== Leishmania donovani LDBPK_161220, 60S ribosomal protein L39, putative ==

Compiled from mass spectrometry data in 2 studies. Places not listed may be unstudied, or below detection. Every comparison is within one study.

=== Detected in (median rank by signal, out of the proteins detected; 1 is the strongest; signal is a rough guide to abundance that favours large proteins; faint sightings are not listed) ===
- cultured cells — no. 1000 of 5800 (2 studies, 220 to 1800)

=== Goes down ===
- Leishmania donovani ornithine decarboxylase deletion (del-odc) promastigotes; 24 h putrescine starvation vs putrescine-supplemented 0 h: 1.5-fold (n=3)
- Leishmania donovani ornithine decarboxylase deletion (del-odc) promastigotes; 48 h putrescine starvation vs putrescine-supplemented 0 h: 8.8-fold (n=3)